== Proteome of human pluripotent stem cells carrying an uninduced METTL3 inducible knockout (rows 1–235 of 5650) ==

Human pluripotent stem cells were engineered so that the METTL3 gene can be deleted by adding doxycycline. METTL3 is the catalytic subunit of the complex that adds N6-methyladenosine (m6A), the most common internal mRNA modification. This sample was grown without doxycycline, so METTL3 is still present, and it serves as the baseline for the knockout. Whole cells were lysed and their proteins digested for label-free data-independent mass spectrometry.

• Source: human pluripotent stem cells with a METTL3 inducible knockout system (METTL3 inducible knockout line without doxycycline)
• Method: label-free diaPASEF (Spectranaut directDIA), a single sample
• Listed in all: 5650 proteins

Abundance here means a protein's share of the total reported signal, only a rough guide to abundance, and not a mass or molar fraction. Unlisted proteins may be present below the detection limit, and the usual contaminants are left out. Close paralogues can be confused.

• HSP90AB1, Heat shock protein HSP 90-beta — 7200 ppm
• RPS27A, Ubiquitin-ribosomal protein eS31 fusion protein — 5300 ppm
• NCL, Nucleolin — 4700 ppm
• H1-3, Histone H1.3 — 4400 ppm
• TUBA1B, Tubulin alpha-1B chain — 4100 ppm
• H1-5, Histone H1.5 — 4100 ppm
• PKM, Pyruvate kinase PKM — 4000 ppm
• H2BC17, Histone H2B type 1-O — 3900 ppm
• MDH2, Malate dehydrogenase, mitochondrial — 3800 ppm
• PDIA3, Protein disulfide-isomerase A3 — 3700 ppm
• H2AC21, Histone H2A type 2-B — 3700 ppm
• EEF1A1, Elongation factor 1-alpha 1 — 3600 ppm
• HSPA8, Heat shock cognate 71 kDa protein — 3500 ppm
• HSPA2, Heat shock-related 70 kDa protein 2 — 3500 ppm
• EEF2, Elongation factor 2 — 3400 ppm
• HSPD1, 60 kDa heat shock protein, mitochondrial — 3300 ppm
• EIF4A1, Eukaryotic initiation factor 4A-I — 3300 ppm
• GAPDH, Glyceraldehyde-3-phosphate dehydrogenase — 3200 ppm
• PFN1, Profilin-1 — 3200 ppm
• RPS9, Small ribosomal subunit protein uS4 — 3200 ppm
• PRDX1, Peroxiredoxin-1 — 3200 ppm
• TUBB4B, Tubulin beta-4B chain — 3100 ppm
• TPI1, Triosephosphate isomerase — 3100 ppm
• RAN, GTP-binding nuclear protein Ran — 3000 ppm
• HNRNPA1, Heterogeneous nuclear ribonucleoprotein A1 — 3000 ppm
• ALDOA, Fructose-bisphosphate aldolase A — 3000 ppm
• SLC25A6, ADP/ATP translocase 3 — 2900 ppm
• PPIB, Peptidyl-prolyl cis-trans isomerase B — 2900 ppm
• HSPA9, Stress-70 protein, mitochondrial — 2800 ppm
• NPM1, Nucleophosmin — 2800 ppm
• HSPA1A/HSPA1B, Heat shock 70 kDa protein 1A — 2700 ppm
• RPS18, Small ribosomal subunit protein uS13 — 2700 ppm
• ACTG1, Actin, cytoplasmic 2 — 2600 ppm
• HSP90B1, Endoplasmin — 2600 ppm
• HSP90AA1, Heat shock protein HSP 90-alpha — 2600 ppm
• HSPA5, Endoplasmic reticulum chaperone BiP — 2600 ppm
• HNRNPK, Heterogeneous nuclear ribonucleoprotein K — 2600 ppm
• MIF, Macrophage migration inhibitory factor — 2500 ppm
• PGAM1, Phosphoglycerate mutase 1 — 2500 ppm
• PPIA, Peptidyl-prolyl cis-trans isomerase A — 2500 ppm
• ENO1, Alpha-enolase — 2500 ppm
• H2AC20/H2AC18, Histone H2A type 2-C — 2500 ppm
• RPS25, Small ribosomal subunit protein eS25 — 2400 ppm
• HNRNPA2B1, Heterogeneous nuclear ribonucleoproteins A2/B1 — 2400 ppm
• HSPE1, 10 kDa heat shock protein, mitochondrial — 2400 ppm
• CFL1, Cofilin-1 — 2400 ppm
• RPS16, Small ribosomal subunit protein uS9 — 2300 ppm
• PRDX6, Peroxiredoxin-6 — 2300 ppm
• RPL4, Large ribosomal subunit protein uL4 — 2300 ppm
• PCBP1, Poly(rC)-binding protein 1 — 2300 ppm
• FUS, RNA-binding protein FUS — 2300 ppm
• CALR, Calreticulin — 2300 ppm
• RACK1, Small ribosomal subunit protein RACK1 — 2200 ppm
• PHGDH, D-3-phosphoglycerate dehydrogenase — 2200 ppm
• ATP5F1B, ATP synthase F(1) complex subunit beta, mitochondrial — 2200 ppm
• RPS28, Small ribosomal subunit protein eS28 — 2100 ppm
• YWHAB, 14-3-3 protein beta/alpha — 2100 ppm
• HNRNPC, Heterogeneous nuclear ribonucleoproteins C1/C2 — 2100 ppm
• SLC25A3, Solute carrier family 25 member 3 — 2100 ppm
• DDX17, Probable ATP-dependent RNA helicase DDX17 — 2100 ppm
• HNRNPU, Heterogeneous nuclear ribonucleoprotein U — 2100 ppm
• PCBP2, Poly(rC)-binding protein 2 — 2100 ppm
• KRT8, Keratin, type II cytoskeletal 8 — 2000 ppm
• P4HB, Protein disulfide-isomerase — 2000 ppm
• LDHA, L-lactate dehydrogenase A chain — 2000 ppm
• RCC2, Protein RCC2 — 2000 ppm
• ATP5F1A, ATP synthase F(1) complex subunit alpha, mitochondrial — 2000 ppm
• RPS19, Small ribosomal subunit protein eS19 — 2000 ppm
• RPS3, Small ribosomal subunit protein uS3 — 1900 ppm
• VIM, Vimentin — 1900 ppm
• PABPC1, Polyadenylate-binding protein 1 — 1900 ppm
• ANXA5, Annexin A5 — 1900 ppm
• RPL7, Large ribosomal subunit protein uL30 — 1900 ppm
• PEBP1, Phosphatidylethanolamine-binding protein 1 — 1900 ppm
• PRDX3, Thioredoxin-dependent peroxide reductase, mitochondrial — 1900 ppm
• HMGA1, High mobility group protein HMG-I/HMG-Y — 1900 ppm
• PGK1, Phosphoglycerate kinase 1 — 1800 ppm
• AHCY, Adenosylhomocysteinase — 1800 ppm
• RPL27A, Large ribosomal subunit protein uL15 — 1800 ppm
• RPSA, Small ribosomal subunit protein uS2 — 1800 ppm
• LDHB, L-lactate dehydrogenase B chain — 1800 ppm
• XRCC6, X-ray repair cross-complementing protein 6 — 1800 ppm
• GSTP1, Glutathione S-transferase P — 1800 ppm
• RPLP0, Large ribosomal subunit protein uL10 — 1800 ppm
• SET, Protein SET — 1800 ppm
• H2BC12/H2BC12L/H2BC5/…, Histone H2B type 1-K — 1800 ppm
• TRIM28, Transcription intermediary factor 1-beta — 1800 ppm
• ARF3, ADP-ribosylation factor 3 — 1700 ppm
• SRSF1, Serine/arginine-rich splicing factor 1 — 1700 ppm
• USP47, Ubiquitin carboxyl-terminal hydrolase 47 — 1700 ppm
• EIF5A, Eukaryotic translation initiation factor 5A-1 — 1700 ppm
• RPL18, Large ribosomal subunit protein eL18 — 1700 ppm
• RPS15A, Small ribosomal subunit protein uS8 — 1700 ppm
• PHB1, Prohibitin 1 — 1700 ppm
• RPL36, Large ribosomal subunit protein eL36 — 1700 ppm
• YWHAE, 14-3-3 protein epsilon — 1700 ppm
• MDH1, Malate dehydrogenase, cytoplasmic — 1700 ppm
• FASN, Fatty acid synthase — 1700 ppm
• RPS4X, Small ribosomal subunit protein eS4, X isoform — 1700 ppm
• LIN28A, Protein lin-28 homolog A — 1700 ppm
• HNRNPA3, Heterogeneous nuclear ribonucleoprotein A3 — 1700 ppm
• VDAC2, Non-selective voltage-gated ion channel VDAC2 — 1700 ppm
• YWHAZ, 14-3-3 protein zeta/delta — 1600 ppm
• GOT2, Aspartate aminotransferase, mitochondrial — 1600 ppm
• RPL29, Large ribosomal subunit protein eL29 — 1600 ppm
• CANX, Calnexin — 1600 ppm
• RPL30, Large ribosomal subunit protein eL30 — 1600 ppm
• CCT3, T-complex protein 1 subunit gamma — 1600 ppm
• FSCN1, Fascin — 1600 ppm
• FLNA, Filamin-A — 1600 ppm
• HNRNPH1, Heterogeneous nuclear ribonucleoprotein H — 1600 ppm
• XRCC5, X-ray repair cross-complementing protein 5 — 1500 ppm
• TUBB2B, Tubulin beta-2B chain — 1500 ppm
• RPS6, Small ribosomal subunit protein eS6 — 1500 ppm
• RPS3A, Small ribosomal subunit protein eS1 — 1500 ppm
• RPL24, Large ribosomal subunit protein eL24 — 1500 ppm
• TPM2, Tropomyosin beta chain — 1500 ppm
• CCT8, T-complex protein 1 subunit theta — 1500 ppm
• RPL11, Large ribosomal subunit protein uL5 — 1500 ppm
• LGALS1, Galectin-1 — 1500 ppm
• RPL6, Large ribosomal subunit protein eL6 — 1500 ppm
• HNRNPD, Heterogeneous nuclear ribonucleoprotein D0 — 1500 ppm
• RPL19, Large ribosomal subunit protein eL19 — 1500 ppm
• DDX5, Probable ATP-dependent RNA helicase DDX5 — 1400 ppm
• RPS13, Small ribosomal subunit protein uS15 — 1400 ppm
• RPS7, Small ribosomal subunit protein eS7 — 1400 ppm
• RPS12, Small ribosomal subunit protein eS12 — 1400 ppm
• PSAT1, Phosphoserine aminotransferase — 1400 ppm
• RPL31, Large ribosomal subunit protein eL31 — 1400 ppm
• RPL22, Large ribosomal subunit protein eL22 — 1400 ppm
• RPL18A, Large ribosomal subunit protein eL20 — 1400 ppm
• DDX21, Nucleolar RNA helicase 2 — 1400 ppm
• RPL12, Large ribosomal subunit protein uL11 — 1400 ppm
• H2AZ1/H2AZ2, Histone H2A.Z — 1400 ppm
• RDX, Radixin — 1400 ppm
• PDIA6, Protein disulfide-isomerase A6 — 1400 ppm
• RBMX, RNA-binding motif protein, X chromosome — 1400 ppm
• VCP, Transitional endoplasmic reticulum ATPase — 1400 ppm
• KHSRP, Far upstream element-binding protein 2 — 1400 ppm
• RPL23A, Large ribosomal subunit protein uL23 — 1400 ppm
• RPS10, Small ribosomal subunit protein eS10 — 1300 ppm
• CKB, Creatine kinase B-type — 1300 ppm
• HNRNPM, Heterogeneous nuclear ribonucleoprotein M — 1300 ppm
• PGD, 6-phosphogluconate dehydrogenase, decarboxylating — 1300 ppm
• RPS5, Small ribosomal subunit protein uS7 — 1300 ppm
• DHX9, ATP-dependent RNA helicase A — 1300 ppm
• RPS21, Small ribosomal subunit protein eS21 — 1300 ppm
• YWHAQ, 14-3-3 protein theta — 1300 ppm
• RPS8, Small ribosomal subunit protein eS8 — 1300 ppm
• RPS4Y1, Small ribosomal subunit protein eS4, Y isoform 1 — 1300 ppm
• PA2G4, Proliferation-associated protein 2G4 — 1300 ppm
• DDX39B, Spliceosome RNA helicase DDX39B — 1300 ppm
• RPL17, Large ribosomal subunit protein uL22 — 1300 ppm
• RPL35, Large ribosomal subunit protein uL29 — 1300 ppm
• UGP2, UTP--glucose-1-phosphate uridylyltransferase — 1300 ppm
• FABP5, Fatty acid-binding protein 5 — 1300 ppm
• ACTN1, Alpha-actinin-1 — 1200 ppm
• EEF1G, Elongation factor 1-gamma — 1200 ppm
• TXN, Thioredoxin — 1200 ppm
• IDH1, Isocitrate dehydrogenase [NADP] cytoplasmic — 1200 ppm
• ENO3, Beta-enolase — 1200 ppm
• PRDX5, Peroxiredoxin-5, mitochondrial — 1200 ppm
• UBE2N, Ubiquitin-conjugating enzyme E2 N — 1200 ppm
• YBX1, Y-box-binding protein 1 — 1200 ppm
• NAP1L1, Nucleosome assembly protein 1-like 1 — 1200 ppm
• PAICS, Bifunctional phosphoribosylaminoimidazole carboxylase/phosphoribosylaminoimidazole succinocarboxamide synthetase — 1200 ppm
• PARP1, Poly [ADP-ribose] polymerase 1 — 1200 ppm
• SERPINH1, Serpin H1 — 1200 ppm
• RPL15, Large ribosomal subunit protein eL15 — 1200 ppm
• SYNCRIP, Heterogeneous nuclear ribonucleoprotein Q — 1200 ppm
• TKT, Transketolase — 1200 ppm
• PHB2, Prohibitin-2 — 1200 ppm
• RPL8, Large ribosomal subunit protein uL2 — 1200 ppm
• SNRPD3, Small nuclear ribonucleoprotein Sm D3 — 1200 ppm
• PCNA, Proliferating cell nuclear antigen — 1200 ppm
• NME2, Nucleoside diphosphate kinase B — 1200 ppm
• PTMA, Prothymosin alpha — 1200 ppm
• ERP29, Endoplasmic reticulum resident protein 29 — 1200 ppm
• SERBP1, SERPINE1 mRNA-binding protein 1 — 1100 ppm
• RPL32, Large ribosomal subunit protein eL32 — 1100 ppm
• KRT18, Keratin, type I cytoskeletal 18 — 1100 ppm
• CCT6A, T-complex protein 1 subunit zeta — 1100 ppm
• HNRNPDL, Heterogeneous nuclear ribonucleoprotein D-like — 1100 ppm
• CYCS, Cytochrome c — 1100 ppm
• RPL10A, Large ribosomal subunit protein uL1 — 1100 ppm
• STIP1, Stress-induced-phosphoprotein 1 — 1100 ppm
• SRSF7, Serine/arginine-rich splicing factor 7 — 1100 ppm
• SRSF3, Serine/arginine-rich splicing factor 3 — 1100 ppm
• MARCKSL1, MARCKS-related protein — 1100 ppm
• ILF2, Interleukin enhancer-binding factor 2 — 1100 ppm
• RPL28, Large ribosomal subunit protein eL28 — 1100 ppm
• RPS20, Small ribosomal subunit protein uS10 — 1100 ppm
• NASP, Nuclear autoantigenic sperm protein — 1000 ppm
• CLTC, Clathrin heavy chain 1 — 1000 ppm
• ST13, Hsc70-interacting protein — 1000 ppm
• SFPQ, Splicing factor, proline- and glutamine-rich — 1000 ppm
• RBBP7, Histone-binding protein RBBP7 — 1000 ppm
• RPL10, Large ribosomal subunit protein uL16 — 1000 ppm
• RPN1, Dolichyl-diphosphooligosaccharide--protein glycosyltransferase subunit 1 — 1000 ppm
• AARS1, Alanine--tRNA ligase, cytoplasmic — 1000 ppm
• ANXA2, Annexin A2 — 1000 ppm
• TUFM, Elongation factor Tu, mitochondrial — 1000 ppm
• HNRNPA0, Heterogeneous nuclear ribonucleoprotein A0 — 990 ppm
• RPL27, Large ribosomal subunit protein eL27 — 980 ppm
• YWHAH, 14-3-3 protein eta — 980 ppm
• TBCA, Tubulin-specific chaperone A — 980 ppm
• RPL9, Large ribosomal subunit protein uL6 — 970 ppm
• UCHL1, Ubiquitin carboxyl-terminal hydrolase isozyme L1 — 960 ppm
• RPL7A, Large ribosomal subunit protein eL8 — 960 ppm
• TUBA1C, Tubulin alpha-1C chain — 960 ppm
• SSB, Lupus La protein — 950 ppm
• ACLY, ATP-citrate synthase — 950 ppm
• PRKCSH, Glucosidase 2 subunit beta — 950 ppm
• PDIA4, Protein disulfide-isomerase A4 — 950 ppm
• HSPA4, Heat shock 70 kDa protein 4 — 930 ppm
• BSG, Basigin — 930 ppm
• RPS2, Small ribosomal subunit protein uS5 — 920 ppm
• TCP1, T-complex protein 1 subunit alpha — 920 ppm
• FKBP4, Peptidyl-prolyl cis-trans isomerase FKBP4 — 920 ppm
• TIMM13, Mitochondrial import inner membrane translocase subunit Tim13 — 910 ppm
• ACO2, Aconitate hydratase, mitochondrial — 910 ppm
• CS, Citrate synthase, mitochondrial — 910 ppm
• SNRPB/SNRPN, Small nuclear ribonucleoprotein-associated proteins B and B' — 910 ppm
• DNMT3B, DNA (cytosine-5)-methyltransferase 3B — 910 ppm
• KPNB1, Importin subunit beta-1 — 910 ppm
• RPL26L1, Ribosomal protein uL24-like — 910 ppm
• ERH, Enhancer of rudimentary homolog — 900 ppm
• RPL23, Large ribosomal subunit protein uL14 — 900 ppm
• SLC25A4, ADP/ATP translocase 1 — 900 ppm
• PTGES3, Prostaglandin E synthase 3 — 890 ppm
• SF3B1, Splicing factor 3B subunit 1 — 890 ppm
• C1QBP, Complement component 1 Q subcomponent-binding protein, mitochondrial — 890 ppm
• LMNB2, Lamin-B2 — 890 ppm
• RHOA, Transforming protein RhoA — 880 ppm
• ANP32A, Acidic leucine-rich nuclear phosphoprotein 32 family member A — 880 ppm

Chaperones (HSP90AB1, HSPA8, HSPD1), linker and core histones, nucleolin, translation factors and ribosomal proteins rank near the top, as expected for fast-dividing stem cells. Glycolytic enzymes such as PKM, ALDOA, GAPDH, TPI1, PGAM1 and ENO1 are also prominent, which fits the glycolysis-reliant metabolism of pluripotent cells.